# Pcdh7 Protocadherin 7 in Mus musculus

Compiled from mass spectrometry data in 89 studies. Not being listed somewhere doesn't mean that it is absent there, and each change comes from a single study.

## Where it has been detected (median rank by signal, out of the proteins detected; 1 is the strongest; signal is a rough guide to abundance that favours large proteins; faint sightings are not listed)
- aortic arch; no. 410 of 1700 (1 study)
- nucleus pulposus; no. 890 of 4300 (1 study)
- thoracic aorta; no. 1300 of 7900 (1 study)
- lung fibroblasts; no. 1400 of 7100 (1 study)
- aorta; no. 1100 of 4400 (3 studies, 670 to 1400)
- cerebrospinal fluid; no. 870 of 1900 (4 studies, 720 to 960)
- cortex; no. 1900 of 6700 (1 study)
- mixed forebrain culture; no. 1300 of 3300 (1 study)
- thalamus; no. 2300 of 8800 (1 study)
- cerebral cortex; no. 2300 of 6300 (7 studies, 1700 to 3800)
- cultured hippocampal neurons; no. 2000 of 4400 (1 study)
- primary neurons; no. 2900 of 9200 (1 study)
- KP-1 cells; no. 1900 of 3600 (1 study)
- olfactory bulb; no. 2300 of 5200 (2 studies, 1800 to 2900)
- superior mesenteric artery; no. 1600 of 2400 (1 study)
- brain; no. 2700 of 6000 (19 studies, middle half 2400 to 3500)
- prefrontal cortex; no. 2900 of 6200 (3 studies, 2000 to 3100)
- cortical neurons; no. 3300 of 6900 (3 studies, 2000 to 3900)
- hippocampus; no. 3300 of 6700 (11 studies, middle half 2500 to 3500)
- heart; no. 3100 of 6000 (5 studies, 2700 to 4500)
- hippocampal neurons; no. 3500 of 7300 (2 studies, 3200 to 3800)
- dentate gyrus; no. 2900 of 4700 (1 study)
- midbrain; no. 3100 of 5100 (1 study)
- striatum; no. 3100 of 5100 (5 studies, 2900 to 4700)
- embryonic fibroblasts; no. 3900 of 7700 (2 studies, 3800 to 4000)
- skin fibroblasts; no. 3300 of 5400 (1 study)
- left atrium; no. 3300 of 5500 (1 study)
- heart left ventricle; no. 3200 of 5100 (1 study)
- liver; no. 4100 of 8100 (2 studies, 3500 to 4800)
- right atrium; no. 3500 of 5500 (1 study)
- hypothalamus; no. 3800 of 6300 (3 studies, 3300 to 3800)
- NIH-3T3 cells; no. 4000 of 6800 (1 study)
- cerebellum; no. 4100 of 6300 (2 studies, 4100 to 4200)
- colon; no. 4500 of 7500 (1 study)
- kidney; no. 5300 of 8200 (3 studies, 3400 to 5500)

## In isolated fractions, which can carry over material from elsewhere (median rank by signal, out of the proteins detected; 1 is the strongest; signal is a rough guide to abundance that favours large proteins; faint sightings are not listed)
- cerebral cortex, synaptoneurosomes; no. 1300 of 8600 (1 study)
- brain, synaptoneurosomes; no. 1300 of 4300 (1 study)

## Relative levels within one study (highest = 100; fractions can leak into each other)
- brain 100, kidney 38, liver 35
- cerebral cortex 100, hippocampus 66, cerebellum 47
- brain 100, liver 34, kidney 26
- frontal cortex 100, olfactory bulb 76, tectum 71, striatum 56, down to cerebellum 33

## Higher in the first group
- trametinib plus nintedanib (3 days) vs untreated [secreted proteins in concentrated culture supernatant of mouse 9091 pancreatic cancer cells]: 3.8-fold (n=3)
- trametinib plus nintedanib (7 days) vs untreated [secreted proteins in concentrated culture supernatant of mouse 9091 pancreatic cancer cells]: 4.4-fold (n=3)
- CYLD-deficient vs wild-type, day 3 of reprogramming [mouse embryonic fibroblasts and early iPSC colonies during reprogramming with Yamanaka factors]: quantified only in KO day 3 (n=3)
- Dmxl1 and Dmxl2 double knockout vs control sgRNA [conditioned Opti-MEM medium (secretome) of doxycycline-induced Cas9 mouse embryonic fibroblasts]: quantified only in Dmxl1/2 DKO (n=5)
- LPS (24 h) vs untreated, in wild type cells [immortalized adult-derived mouse microglial (IMG) cells]: 1.8-fold (n=3)
- 4 weeks vs 1 week of age [kidney of C57BL/6J mice]: 2.6-fold (n=10)
- LPS vs untreated, in ROSA control knockout cells [RAW264.7-Dox-Cas9 mouse macrophage cells with Cas9 induced by doxycycline]: 1.6-fold (n=3)

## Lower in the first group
- smooth muscle Srf knockout vs Cre-negative control [whole aorta of Srf-floxed mice treated with tamoxifen]: 1.6-fold (n=6)
- day 3 vs day 0 of reprogramming, CYLD-deficient [mouse embryonic fibroblasts and early iPSC colonies during reprogramming with Yamanaka factors]: 7.9-fold (n=3)
- Ndufs4 knockout vs non-targeting control [allograft tumors of mouse melanoma cells grown in C57BL/6 mice]: 1.8-fold (n=4)
- BB94 vs DMSO [conditioned medium of cultured pancreatic cancer cells derived from KPCP mouse tumors]: 13-fold (n=3)
- Psmb7 knockout vs ROSA control knockout, both stimulated with LPS [RAW264.7-Dox-Cas9 mouse macrophage cells with Cas9 induced by doxycycline]: 1.5-fold (n=3)

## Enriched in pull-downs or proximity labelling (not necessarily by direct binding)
- anti-IgLON5 antibody-induced IgLON5 cluster proximity labeling vs control IgG labeling [primary hippocampal neurons from wild-type neonatal mice cultured to DIV12, biotinylated by antibody-guided proximity labeling]: 23-fold (n=4)
- PSD-targeted TurboID vs no TurboID [streptavidin pull-downs from somatosensory cortex of Tlx3-Cre mice (layer 5 IT neurons)]: quantified only in Tlx3 PSD (n=2)
- PSD-targeted TurboID vs no TurboID [streptavidin pull-downs from somatosensory cortex of Sim1-Cre mice (layer 5 PT neurons)]: quantified only in Sim1 PSD (n=2)

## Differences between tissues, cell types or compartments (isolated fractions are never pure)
- cerebellum vs frontal cortex [Mus musculus]: 3-fold lower (n=8)
- hippocampus vs cerebral cortex [Mus musculus]: 1.7-fold lower (n=16)
- kidney vs brain [Mus musculus]: 2.6-fold lower (n=2)
- kidney vs brain [Mus musculus]: 3.9-fold lower (n=2)
- left atrium vs left ventricle [heart tissue of mice]: 2.1-fold higher (n=3)
- liver vs brain [Mus musculus]: 2.9-fold lower (n=2)
- liver vs brain [Mus musculus]: 3-fold lower (n=2)

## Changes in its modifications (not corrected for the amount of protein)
- S1000 phosphorylation (A0A0A6YY83): TNF vs untreated, both insulin-stimulated [mouse 3T3-L1 adipocytes differentiated in culture]: 3.8-fold higher (n=4)
- S1000 phosphorylation (A0A0A6YY83): TNF vs untreated, both unstimulated [mouse 3T3-L1 adipocytes differentiated in culture]: 3.9-fold higher (n=4)
- S1011 phosphorylation (A0A0A6YY83): insulin (100 nM, 10 min) vs no insulin, in dexamethasone-treated cells [mouse 3T3-L1 adipocytes differentiated in culture]: 3.6-fold lower (n=4)
- S1011 phosphorylation (A0A0A6YY83): dexamethasone vs untreated, both insulin-stimulated [mouse 3T3-L1 adipocytes differentiated in culture]: 8.4-fold lower (n=4)
- S1011 phosphorylation (A0A0A6YY83): TNF vs untreated, both insulin-stimulated [mouse 3T3-L1 adipocytes differentiated in culture]: 5-fold higher (n=4)
- S1011 phosphorylation (A0A0A6YY83): TNF vs untreated, both unstimulated [mouse 3T3-L1 adipocytes differentiated in culture]: 5.3-fold higher (n=4)
- S1185 phosphorylation (A0A0A6YY83): TNF vs untreated, both insulin-stimulated [mouse 3T3-L1 adipocytes differentiated in culture]: 3.2-fold higher (n=4)
- S1185 phosphorylation (A0A0A6YY83): TNF vs untreated, both unstimulated [mouse 3T3-L1 adipocytes differentiated in culture]: 3.4-fold higher (n=4)
- S1185 phosphorylation (A0A0A6YY83): 450 mOsm/l medium vs 350 mOsm/l control, both at 37 °C [quiescent primary lung fibroblasts from mice, grown to confluence in culture]: 1.4-fold higher (n=2)
- S1185 phosphorylation (A0A0A6YY83): 32 °C vs 37 °C, both in 350 mOsm/l medium [quiescent primary lung fibroblasts from mice, grown to confluence in culture]: 1.3-fold lower (n=2)
- S87 phosphorylation (Q2TJI5): Dp1Tyb (three Dyrk1a copies) vs Dp1Tyb with Dyrk1a reduced to two copies [embryonic hearts of E13.5 mice]: 1.4-fold lower (n=5)
- S974 phosphorylation (A0A0A6YY83): chronic insulin vs untreated, both insulin-stimulated [mouse 3T3-L1 adipocytes differentiated in culture]: 1.7-fold higher (n=4)
- S974 phosphorylation (A0A0A6YY83): TNF vs untreated, both insulin-stimulated [mouse 3T3-L1 adipocytes differentiated in culture]: 6.4-fold higher (n=4)
- S974 phosphorylation (A0A0A6YY83): dexamethasone vs untreated, both unstimulated [mouse 3T3-L1 adipocytes differentiated in culture]: 2.9-fold lower (n=4)
- S974 phosphorylation (A0A0A6YY83): TNF vs untreated, both unstimulated [mouse 3T3-L1 adipocytes differentiated in culture]: 5.2-fold higher (n=4)
- S982 phosphorylation (A0A0A6YY83): 32 °C vs 37 °C, both in 350 mOsm/l medium [quiescent primary lung fibroblasts from mice, grown to confluence in culture]: 1.6-fold lower (n=2)
- S989 phosphorylation (A0A0A6YY83): chronic insulin vs untreated, both insulin-stimulated [mouse 3T3-L1 adipocytes differentiated in culture]: 1.7-fold higher (n=4)
- S989 phosphorylation (A0A0A6YY83): dexamethasone vs untreated, both insulin-stimulated [mouse 3T3-L1 adipocytes differentiated in culture]: 2.5-fold lower (n=4)
- S989 phosphorylation (A0A0A6YY83): TNF vs untreated, both insulin-stimulated [mouse 3T3-L1 adipocytes differentiated in culture]: 5.4-fold higher (n=4)
- S989 phosphorylation (A0A0A6YY83): dexamethasone vs untreated, both unstimulated [mouse 3T3-L1 adipocytes differentiated in culture]: 3-fold lower (n=4)
- S989 phosphorylation (A0A0A6YY83): TNF vs untreated, both unstimulated [mouse 3T3-L1 adipocytes differentiated in culture]: 4.8-fold higher (n=4)
- T1013 phosphorylation (A0A0A6YY83): dexamethasone vs untreated, both unstimulated [mouse 3T3-L1 adipocytes differentiated in culture]: 3.2-fold lower (n=4)
- T1013 phosphorylation (A0A0A6YY83): TNF vs untreated, both unstimulated [mouse 3T3-L1 adipocytes differentiated in culture]: 5.7-fold higher (n=4)